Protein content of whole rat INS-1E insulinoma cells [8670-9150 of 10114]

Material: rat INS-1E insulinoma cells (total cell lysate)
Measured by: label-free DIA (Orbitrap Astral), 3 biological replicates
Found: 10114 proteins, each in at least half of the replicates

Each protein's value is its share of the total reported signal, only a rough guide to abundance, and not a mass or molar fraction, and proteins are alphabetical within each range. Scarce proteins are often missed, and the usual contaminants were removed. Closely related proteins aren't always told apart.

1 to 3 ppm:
AABR07022144.1 (TatD DNase domain containing 3)
Abcc10 (ATP-binding cassette sub-family C member 10)
Abcc5 (ATP-binding cassette sub-family C member 5)
Abhd1 (Protein ABHD1)
Abtb1 (Ankyrin repeat and BTB/POZ domain-containing protein 1)
Arhgef10l (Rho guanine nucleotide exchange factor 10-like protein)
Arl4c (ADP ribosylation factor like GTPase 4C)
Atrnl1 (Attractin-like protein 1)
Caskin2 (Cask-interacting protein 2)
Ccnl2 (Cyclin-L2)
Cdkl2 (Cyclin-dependent kinase-like 2)
Ceacam1 (Cell adhesion molecule CEACAM1)
Cenph (Centromere protein H)
Cep192 (SEH1-like nucleoporin)
Cgrrf1 (Cell growth regulator with ring finger domain 1)
Chchd10 (Coiled-coil-helix-coiled-coil-helix domain containing 10)
Chrm3 (Muscarinic acetylcholine receptor M3)
Cox17 (Cytochrome c oxidase copper chaperone COX17)
Dcun1d3 (DCN1-like protein 3)
Dhdds (Alkyl transferase)
Dnajc12 (DnaJ homolog subfamily C member 12)
Dpy30 (Protein dpy-30 homolog)
Dync2i1 (Dynein 2 intermediate chain 1)
Elmo1 (Engulfment and cell motility 1)
Emc9 (ER membrane protein complex subunit 9)
Extl2 (Exostosin-like 2)
Fbxl6 (F-box/LRR-repeat protein 6)
Fbxo46 (F-box only protein 46)
Gfod2 (Gfo/Idh/MocA-like oxidoreductase domain containing 2)
Glt1d1 (Glycosyltransferase 1 domain-containing protein 1)
Gxylt2 (UDP-D-xylose:beta-D-glucoside alpha-1,3-D-xylosyltransferase)
Hmx1 (H6 family homeobox 1)
Icoslg (Inducible T-cell co-stimulator ligand)
Jrk (Jrk helix-turn-helix protein)
Jun (Transcription factor Jun)
Kcnip1 (A-type potassium channel modulatory protein KCNIP1)
Kiz (Centrosomal protein kizuna)
Lhfpl4 (LHFPL tetraspan subfamily member 4 protein)
Limd1 (LIM domain-containing protein 1)
Lins1 (Lines homolog 1)
LOC103693502 (Zinc finger protein 431-like)
LOC134482856 (U2AF homology motif kinase 1l1)
Map3k10 (Mitogen-activated protein kinase kinase kinase 10)
Mertk (Tyrosine-protein kinase Mer)
Mgat3 (Beta-1,4-mannosyl-glycoprotein 4-beta-N-acetylglucosaminyltransferase)
Mmp24 (Matrix metalloproteinase-24)
Mocs1 (Molybdenum cofactor biosynthesis protein 1)
Mtmr4 (phosphatidylinositol-3,5-bisphosphate 3-phosphatase)
Mtus1 (Growth factor inhibitor)
Myo9a (Unconventional myosin-IXa)
Nme6 (Nucleoside diphosphate kinase 6)
Nrxn2 (Neurexin-2)
Nthl1 (Endonuclease III-like protein 1)
Ntm (Neurotrimin)
Nubpl (NUBP iron-sulfur cluster assembly factor like)
Nudt22 (Uridine diphosphate glucose pyrophosphatase NUDT22)
Pdia2 (Protein disulfide-isomerase A2)
Prkcz (Protein kinase C zeta type)
Prrt1b (Proline rich transmembrane protein 1B)
Psen2 (Presenilin-2)
Rab5if (RAB5 interacting factor)
Rad51d (Ring finger and FYVE-like domain containing E3 ubiquitin protein ligase)
Reck (Reversion-inducing cysteine-rich protein with Kazal motifs)
Recql5 (ATP-dependent DNA helicase Q5)
Rflnb (Refilin-B)
Rfxank (Regulatory factor X-associated ankyrin-containing protein)
Sanbr (SANT and BTB domain regulator of class switch recombination)
Sdc2 (Syndecan-2)
Sft2d2 (Vesicle transport protein SFT2B)
Sh3yl1 (SH3 domain-containing YSC84-like protein 1)
Shkbp1 (SH3KBP1-binding protein 1)
Slc2a5 (Solute carrier family 2, facilitated glucose transporter member 5)
Slc32a1 (Vesicular inhibitory amino acid transporter)
Slc35g1 (Solute carrier family 35, member G1)
Slc44a3 (Choline transporter-like protein 3)
Socs6 (Suppressor of cytokine signaling 6)
Sppl2b (Signal peptide peptidase-like 2B)
Stk40 (Serine/threonine-protein kinase 40)
Stx1b (Syntaxin-1B)
Tasp1 (Taspase 1)
Tedc2 (Tubulin epsilon and delta complex 2)
Tgs1 (Trimethylguanosine synthase)
Tmem185a (Transmembrane protein 185A)
Tpbg (Trophoblast glycoprotein)
Tsga10 (Testis-specific gene 10 protein)
Uqcc3 (Ubiquinol-cytochrome-c reductase complex assembly factor 3)
Usb1 (U6 snRNA phosphodiesterase 1)
Vegfb (Vascular endothelial growth factor B)
Xkr5 (XK-related protein)
Zdhhc7 (Palmitoyltransferase ZDHHC7)
Zfp12 (Zinc finger protein 12)
Zfp131 (Zinc finger protein 131)
Zfp146 (Zinc finger protein OZF)
Zfp583 (Zinc finger protein 583)
Zfp729 (Zinc finger protein 729)
Zkscan8 (Zinc finger with KRAB and SCAN domains 8)
Znf57l (LOC100125368 protein)
Znf780b (Zinc finger protein 60-like)

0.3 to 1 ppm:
A0ABK0LKL6 (Ligand-dependent nuclear receptor corepressor-like protein)
Abhd3 (Phospholipase ABHD3)
Acvr2a (Activin receptor type-2A)
Adat1 (tRNA-specific adenosine deaminase 1)
Adgrg4 (Adhesion G protein-coupled receptor G4)
Adipor1 (Adiponectin receptor 1)
Ago4 (Protein argonaute-4)
Agrn (Agrin)
Ahnak (AHNAK nucleoprotein)
Akap7 (A-kinase anchor protein 7 isoforms delta and gamma)
Alg14 (UDP-N-acetylglucosamine transferase subunit ALG14)
Amd1 (S-adenosylmethionine decarboxylase proenzyme)
Amer1 (APC membrane recruitment protein 1)
Ankrd13c (Ankyrin repeat domain-containing protein 13C)
Antxr2 (Anthrax toxin receptor)
Aopep (Aminopeptidase O)
Ap1s3 (AP complex subunit sigma)
Ap5s1 (Adaptor related protein complex 5 subunit sigma 1)
Apbb2 (Amyloid beta precursor protein binding family B member 2)
Arhgap26 (Rho GTPase-activating protein 26)
Arhgap31 (Rho GTPase activating protein 31)
Arhgap39 (Rho GTPase-activating protein 39)
Arhgef28 (Rho guanine nucleotide exchange factor 28)
Arl13b (ADP-ribosylation factor like GTPase 13B)
Arnt2 (Aryl hydrocarbon receptor nuclear translocator 2)
Atg14 (Beclin 1-associated autophagy-related key regulator)
Atxn3 (Ataxin-3)
Atxn7l1 (Ataxin 7-like 1)
Atxn7l2 (Ataxin 7-like 2)
Atxn7l3 (Ataxin-7-like protein 3)
B3gntl1 (Queuosine-tRNA galactosyltransferase)
Bco2 (Carotenoid-cleaving dioxygenase, mitochondrial)
Bmpr1a (Bone morphogenetic protein receptor type-1A)
Bnip3l (BCL2 interacting protein 3 like)
Bok (Bcl-2-related ovarian killer protein)
Bpifa2f (BPI fold containing family A, member 2F)
Bpnt1 (3'(2'),5'-bisphosphate nucleotidase 1)
Bub1 (Mitotic checkpoint serine/threonine-protein kinase BUB1)
C11h21orf91 (Similar to human chromosome 21 open reading frame 91)
C2h1orf52 (Similar to human chromosome 1 open reading frame 52)
C2h5orf22 (Similar to human chromosome 5 open reading frame 22)
Cacng6 (Voltage-dependent calcium channel gamma-6 subunit)
Car10 (Carbonic anhydrase-related protein 10)
Carmil3 (Capping protein, Arp2/3 and myosin-I linker protein 3)
Carns1 (Carnosine synthase 1)
Casz1 (Castor zinc finger 1)
Ccdc126 (Coiled-coil domain containing 126)
Ccdc9b (Coiled-coil domain containing 9B)
Cchcr1 (Coiled-coil alpha-helical rod protein 1)
Ccsap (Centriole, cilia and spindle-associated protein)
Cdkn2aipnl (CDKN2AIP N-terminal-like protein)
Cdr2 (Cerebellar degeneration-related 2)
Celsr3 (Cadherin EGF LAG seven-pass G-type receptor 3)
Cenpc (Centromere protein C)
Cenpl (Centromere protein L)
Cep164 (Centrosomal protein 164)
Cep89 (Centrosomal protein 89)
Cgn (Cingulin)
Cgnl1 (Cingulin-like 1)
Chchd7 (Coiled-coil-helix-coiled-coil-helix domain-containing protein 7)
Chrd (Chordin)
Clec2l (C-type lectin domain family 2 member L)
Cln5 (Bis(monoacylglycero)phosphate synthase CLN5)
Clspn (Claspin)
Coa4 (Cytochrome c oxidase assembly factor 4 homolog)
Cpeb1 (Cytoplasmic polyadenylation element-binding protein 1)
Cplane2 (Ciliogenesis and planar polarity effector 2)
Cracr2a (Calcium release activated channel regulator 2A)
Crem (cAMP-responsive element modulator)
Ctdspl (protein-serine/threonine phosphatase)
Cyp2r1 (Cytochrome P450, family 2, subfamily r, polypeptide 1)
Dach2 (Dachshund family transcription factor 2)
Dcbld1 (Discoidin, CUB and LCCL domain containing 1)
Dennd2a (DENN domain containing 2A)
Dennd2b (DENN domain containing 2B)
Dennd4a (DENN domain containing 4A)
Dennd6b (DENN domain containing 6B)
Diras1 (DIRAS family GTPase 1)
Dnaaf3 (Dynein axonemal assembly factor 3)
Dnajc18 (DnaJ heat shock protein family (Hsp40) member C18)
Dqx1 (DEAQ box RNA-dependent ATPase 1)
Dusp22 (Dual specificity phosphatase 22)
Dyrk2 (Dual specificity tyrosine-phosphorylation-regulated kinase 2)
E2f6 (E2F transcription factor 6)
Eef2kmt (Eukaryotic elongation factor 2 lysine methyltransferase)
Eeig2 (EEIG family member 2)
Egfl7 (Epidermal growth factor-like protein 7)
Ell2 (Elongation factor for RNA polymerase II 2)
Eml5 (EMAP like 5)
Emx1 (Empty spiracles homeobox 1)
Enox2 (Ecto-NOX disulfide-thiol exchanger 2)
ENSRNOG00000063185 (Zinc finger protein 431 like 14)
ENSRNOG00000066838 (Uncharacterized protein)
ENSRNOG00000069312 (Zinc finger protein 120 like 2)
ENSRNOG00000070264 (MIER family member 2)
Ercc8 (ERCC excision repair 8, CSA ubiquitin ligase complex subunit)
Ermap (Zinc finger protein 691)
Esyt3 (Extended synaptotagmin-3)
Etv3 (ETS variant transcription factor 3)
Evc (EvC ciliary complex subunit 1)
Exo5 (Exonuclease V)
Ext1 (Exostosin-1)
Fam13a (Family with sequence similarity 13, member A)
Fam219a (Family with sequence similarity 219, member A)
Fam221a (Protein FAM221A)
Fam83f (Family with sequence similarity 83, member F)
Fam89b (Leucine repeat adapter protein 25)
Far2 (Fatty acyl-CoA reductase)
Fastkd3 (FAST kinase domain-containing protein 3, mitochondrial)
Fbxo31 (F-box only protein 31)
Fbxo44 (F-box protein 44)
Fes (Tyrosine-protein kinase)
Ffar3 (Free fatty acid receptor 3)
Fjx1 (Four-jointed box kinase 1)
Fmo5 (Flavin-containing monooxygenase 5)
Foxj2 (Forkhead box J2)
Fsip1 (Fibrous sheath-interacting protein 1)
Gins2 (DNA replication complex GINS protein PSF2)
Gpank1 (G patch domain and ankyrin repeats 1)
Gpbp1l2 (GC-rich promoter binding protein 1-like 2)
Gpn2 (GPN-loop GTPase 2)
Grin1 (Glutamate receptor ionotropic, NMDA 1)
Grip2 (Glutamate receptor interacting protein 2)
H60bl1 (Histocompatibility 60b like 1)
Hcn1 (Potassium/sodium hyperpolarization-activated cyclic nucleotide-gated channel 1)
Hdac10 (Histone deacetylase 10)
Homer3 (Homer protein homolog 3)
Hs6st2 (Heparan-sulfate 6-O-sulfotransferase)
Hunk (Hormonally up-regulated neu tumor-associated kinase)
Icam1 (Intercellular adhesion molecule 1)
Ifi30 (Gamma-interferon-inducible lysosomal thiol reductase)
Ift46 (Intraflagellar transport protein 46 homolog)
Iftap (Intraflagellar transport associated protein)
Il13ra1 (Interleukin 13 receptor subunit alpha 1)
Il3ra (Interleukin-3 receptor subunit alpha)
Inhbb (Inhibin beta B chain)
Ino80e (INO80 complex subunit E)
Insig1 (Insulin-induced gene 1 protein)
Intu (Protein inturned)
Ipmk (Inositol polyphosphate multikinase)
Irf9 (Interferon regulatory factor 9)
Jak2 (Tyrosine-protein kinase JAK2)
Jph1 (Junctophilin)
Junb (Transcription factor JunB)
Jund (Transcription factor JunD)
Kat2b (Histone acetyltransferase)
Kbtbd8 (Kelch repeat and BTB domain-containing protein 8)
Kcnab3 (Voltage-gated potassium channel subunit beta-3)
Kcnc1 (Voltage-gated potassium channel KCNC1)
Kcnd3 (A-type voltage-gated potassium channel KCND3)
Kcnma1 (Calcium-activated potassium channel subunit alpha-1)
Kctd18 (Potassium channel tetramerization domain containing 18)
Kctd20 (Potassium channel tetramerization domain containing 20)
Khdrbs2 (KH domain-containing, RNA-binding, signal transduction-associated protein 2)
Kiaa0586 (KIAA0586 homolog)
Kif19 (Kinesin-like protein)
Kif5a (Kinesin family member 5A)
Klf12 (KLF transcription factor 12)
Klhl13 (Kelch-like family member 13)
Klhl32 (Kelch-like family member 32)
Kmt5a ([histone H4]-lysine(20) N-methyltransferase)
L1cam (L1 cell adhesion molecule)
LOC102548286 (Peroxisomal biogenesis factor 19)
LOC102553760 (Zinc finger protein 59-like)
LOC120097492 (Small ribosomal subunit protein uS4)
Mad2l2 (Mitotic spindle assembly checkpoint protein MAD2B)
Map3k1 (Mitogen-activated protein kinase kinase kinase 1)
Mapkapk5 (non-specific serine/threonine protein kinase)
Max (Protein max)
Mctp1 (Multiple C2 and transmembrane domain-containing protein 1)
Med10 (Mediator of RNA polymerase II transcription subunit 10)
Megf8 (Multiple epidermal growth factor-like domains protein 8)
Mettl23 (Histone-arginine methyltransferase METTL23)
Mfsd12 (Major facilitator superfamily domain-containing protein 12)
Mfsd14a (Major facilitator superfamily (MFS) profile domain-containing protein)
Mfsd3 (Major facilitator superfamily domain-containing protein 3)
Mnt (Max-binding protein MNT)
Mob3a (MOB kinase activator 3A)
Mob3c (MOB kinase activator 3C)
Mppe1 (Metallophosphoesterase 1)
Musk (Muscle, skeletal receptor tyrosine protein kinase)
Mysm1 (Myb-like, SWIRM and MPN domain-containing protein 1)
N6amt1 (Methyltransferase HEMK2)
Naa80 (N-alpha-acetyltransferase 80)
Nagpa (N-acetylglucosamine-1-phosphodiester alpha-N-acetylglucosaminidase)
Naif1 (Nuclear apoptosis inducing factor 1)
Nalf1 (NALCN channel auxiliary factor 1)
Nat2 (Arylamine N-acetyltransferase 2)
Nbeal1 (Neurobeachin-like 1)
Ndufa1 (Ring finger protein 113A1)
Net1 (Neuroepithelial cell transforming 1)
Neu3 (Sialidase-3)
Nhlrc1 (E3 ubiquitin-protein ligase NHLRC1)
Nhsl2 (NHS-like protein 2)
Nicn1 (Nicolin 1, tubulin polyglutamylase complex subunit)
Nit1 (Deaminated glutathione amidase)
Nlrp1b (NLR family, pyrin domain containing 1B)
Nol3 (Nucleolar protein 3)
Nrgn (Neurogranin)
Nt5m (5',3'-nucleotidase, mitochondrial)
Nudt12 (NAD-capped RNA hydrolase NUDT12)
Ogfrl1 (Opioid growth factor receptor-like protein 1)
Otud5 (OTU domain-containing protein 5)
Paip2 (Polyadenylate-binding protein-interacting protein 2)
Paqr9 (Progestin and adipoQ receptor family member 9)
Parp14 (Poly [ADP-ribose] polymerase)
Pclaf (PCNA-associated factor)
Pdgfa (Platelet-derived growth factor subunit A)
Pdxkl1 (Pyridoxal kinase)
Pdzrn3 (E3 ubiquitin-protein ligase PDZRN3)
Pex11a (Peroxisomal biogenesis factor 11 alpha)
Pex11g (Peroxisomal biogenesis factor 11 gamma)
Pfkfb1 (6-phosphofructo-2-kinase/fructose-2,6-bisphosphatase 1)
Phospho2 (Pyridoxal phosphate phosphatase PHOSPHO2)
Phykpl (5-phosphohydroxy-L-lysine phospho-lyase)
Pias3 (E3 SUMO-protein ligase PIAS3)
Pinx1 (PIN2/TERF1-interacting telomerase inhibitor 1)
Pkd1 (Polycystin-1)
Pld2 (Phospholipase)
Plekhm3 (Pleckstrin homology domain containing M3)
Plppr1 (Phospholipid phosphatase-related protein type 1)
Plppr2 (Phospholipid phosphatase related 2)
Pnkd (PNKD metallo-beta-lactamase domain containing)
Polg2 (DNA polymerase subunit gamma-2)
Ppfia4 (PTPRF interacting protein alpha 4)
Ppm1k (Protein phosphatase Mn(2+)-dependent 1K)
Ppp2r2b (Serine/threonine-protein phosphatase 2A 55 kDa regulatory subunit B beta isoform)
Ppp2r3c (Serine/threonine-protein phosphatase 2A regulatory subunit B'' subunit gamma)
Prelid3b (PRELI domain containing protein 3B)
Prkab2 (Protein kinase AMP-activated non-catalytic subunit beta 2)
Prkx (Protein kinase cAMP-dependent X-linked catalytic subunit)
Proser3 (Proline and serine rich 3)
Ptgr1 (Prostaglandin reductase 1)
Ptn (Pleiotrophin)
Ptpn3 (Tyrosine-protein phosphatase non-receptor type)
Pwwp2b (PWWP domain containing 2B)
Q5M845 (UPF0462 protein C4orf33 homolog)
Q6TXF0 (LINE-1 retrotransposable element ORF1 protein)
Rab11fip4 (Rab11 family-interacting protein 4)
Rad51c (DNA repair protein RAD51 homolog 3)
Rad54b (RAD54 homolog B)
Ralgdsl1 (Ral guanine nucleotide dissociation stimulator like 1)
Rap2c (Ras-related protein Rap-2)
Rasgrp2 (RAS guanyl-releasing protein 2)
Rbbp8 (DNA endonuclease RBBP8)
Rex2l2 (Reduced expression 2 like 2)
Rfesd (Rieske domain-containing protein)
Rgs9 (Regulator of G-protein signaling 9)
Rhbdl3 (Rhomboid-related protein 3)
Rilpl2 (RILP-like protein 2)
Rin3 (Ras and Rab interactor 3)
Rita1 (RBPJ-interacting and tubulin-associated protein 1)
Rmi1 (RecQ-mediated genome instability protein 1)
Rnd3 (Rho-related GTP-binding protein RhoE)
Rnf10 (E3 ubiquitin-protein ligase RNF10)
Rnf145 (RING finger protein 145)
Rnf149 (Ring finger protein 149)
Ror1 (Receptor tyrosine kinase-like orphan receptor 1)
Rps6ka6 (Ribosomal protein S6 kinase)
Rsph9 (Radial spoke head protein 9 homolog)
RT1-CE5 (Ig-like domain-containing protein)
Rtn4r (Reticulon 4 receptor)
Rtn4rl2 (Reticulon-4 receptor-like 2)
Rubcn (Rubicon autophagy regulator)
Rxylt1 (Ribitol xylosyltransferase 1)
S100a10 (Protein S100-A10)
Scml4 (Scm polycomb group protein like 4)
Scnm1 (Sodium channel modifier 1)
Scube1 (Signal peptide, CUB domain and EGF like domain containing 1)
Sema4a (Semaphorin 4A)
Setdb2 (Histone-lysine N-methyltransferase SETDB2)
Sfi1 (SFI1 centrin binding protein)
Shb (SH2 domain containing adaptor protein B)
Shc3 (SHC adaptor protein 3)
Shisa6 (Shisa family member 6)
Simc1 (SUMO-interacting motif-containing protein 1)
Ska1 (SKA complex subunit 1)
Ski (Ski oncogene)
Skil (SKI-like proto-oncogene)
Slc12a8 (Solute carrier family 12 member 8)
Slc17a9 (Voltage-gated purine nucleotide uniporter SLC17A9)
Slc22a23 (Solute carrier family 22 member 23)
Slc26a6 (Solute carrier family 26 member 6)
Slc35f5 (Solute carrier family 35 member F5)
Slc38a5 (Sodium-coupled neutral amino acid transporter 5)
Slc41a1 (Solute carrier family 41 member)
Slc41a2 (Solute carrier family 41 member)
Slco4a1 (Solute carrier organic anion transporter family member 4A1)
Slitrk5 (SLIT and NTRK-like family, member 5)
Smim10l1 (Small integral membrane protein 10 like 1)
Snapc1 (Small nuclear RNA activating complex, polypeptide 1)
Snx11 (Sorting nexin 11)
Sox9 (Transcription factor SOX-9)
Spa17 (Sperm surface protein Sp17)
Spmip4 (Sperm-associated microtubule inner protein 4)
Spred2 (Sprouty-related, EVH1 domain-containing protein 2)
Srsf12 (Serine and arginine rich splicing factor 12)
Stil (STIL, centriolar assembly protein)
Stk32b (Serine/threonine-protein kinase 32B)
Stom (Stomatin)
Ston2 (Stonin-2)
Sulf2 (Extracellular sulfatase)
Syne4 (Nesprin-4)
Syngr3 (Synaptogyrin 3)
Sytl5 (Synaptotagmin-like protein 5)
Taf1a (TATA box-binding protein-associated factor RNA polymerase I subunit A)
Taf1c (TATA box-binding protein-associated factor, RNA polymerase I, subunit C)
Tceanc2 (Transcription elongation factor A N-terminal and central domain-containing protein 2)
Tctn2 (Tectonic-2)
Tead3 (Transcriptional enhancer factor TEF-5)
Tec (Tyrosine-protein kinase)
Tenm4 (Teneurin-4)
Tepsin (AP-4 complex accessory subunit Tepsin)
Tesk1 (Dual specificity testis-specific protein kinase 1)
Tesk2 (Dual specificity testis-specific protein kinase 2)
Tet2 (Methylcytosine dioxygenase TET)
Tfap4 (Transcription factor AP-4)
Tfpi (Tissue factor pathway inhibitor)
Ticam1 (TIR domain-containing adapter molecule 1)
Timm8b (Mitochondrial import inner membrane translocase subunit Tim8 B)
Tmem106c (Transmembrane protein 106C)
Tmem117 (Transmembrane protein 117)
Tmem127 (Transmembrane protein 127)
Tmem248 (Transmembrane protein 248)
Tmem53 (Transmembrane protein 53)
Tnfaip8 (Tumor necrosis factor alpha-induced protein 8)
Tor4a (Torsin-4A)
Tox3 (TOX high mobility group box family member 3)
Tpgs2 (Tubulin polyglutamylase complex subunit 2)
Traf3ip1 (TRAF3-interacting protein 1)
Traf5 (TNF receptor-associated factor)
Trim11 (E3 ubiquitin-protein ligase TRIM11)
Trim13 (E3 ubiquitin-protein ligase TRIM13)
Trim36 (Tripartite motif-containing 36)
Trpv1 (Transient receptor potential cation channel subfamily V member 1)
Tsc22d3 (TSC22 domain family protein 3)
Tspan33 (Tetraspanin)
Tspan4 (Tetraspanin-4)
Tspan9 (Tetraspanin-9)
Tspoap1 (TSPO associated protein 1)
Tsr3 (18S rRNA aminocarboxypropyltransferase)
Tubg2 (Tubulin gamma chain)
Ube2f (NEDD8-conjugating enzyme UBE2F)
Ubxn8 (UBX domain protein 8)
Unc13a (Unc-13 homolog A)
Usp37 (Ubiquitin carboxyl-terminal hydrolase)
Usp53 (ubiquitinyl hydrolase 1)
Vash1 (Vasohibin 1)
Wdr31 (WD repeat domain 31)
Wdsub1 (WD repeat, SAM and U-box domain-containing protein 1)
Xaf1 (XIAP associated factor 1)
Zbtb17 (Zinc finger and BTB domain-containing protein 17)
Zc3h12b (Zinc finger CCCH-type containing 12B)
Zcchc14 (Zinc finger CCHC-type containing 14)
Zcchc4 (rRNA N(6)-adenosine-methyltransferase ZCCHC4)
Zfand3 (AN1-type zinc finger protein 3)
Zfp180 (Zinc finger protein 180)
Zfp239l1 (Zinc finger protein 239 like 1)
Zfp347 (Zinc finger protein 347)
Zfp386 (Zinc finger protein 386 (Kruppel-like))
Zfp398 (Zinc finger protein 398)
Zfp445 (Zinc finger protein 445)
Zfp54 (Zinc finger protein 54)
Zfp599 (Zinc finger protein 599)
Zfp653 (Zinc finger protein 653)
Zfp68 (Zinc finger protein 68)
Zfp688 (Zinc finger protein 688)
Zfp707 (RGD1311188 protein)
Zfp709 (Zinc finger protein 709)
Zfp710 (Zinc finger protein 710)
Zfp711 (Zinc finger protein 711)
Zfp717 (Zinc finger protein 717)
Zfp719 (Zinc finger protein 719)
Zfp780b-ps1 (Zinc finger protein 780B, pseudogene 1)
Zfp950l2 (Zinc finger protein 950 like 2)
Zfp955a (Zinc finger protein 955A)
Zmym1 (Zinc finger MYM-type containing 1)
Znf335 (Zinc finger protein 335)
Znf367 (Zinc finger protein 367)
Znf667 (Zinc finger protein 667)
Znhit1 (Zinc finger, HIT-type containing 1)
Zrsr2-ps1 (Zinc finger (CCCH type), RNA binding motif and serine/arginine rich 1)
Zup1 (Zinc finger-containing ubiquitin peptidase 1)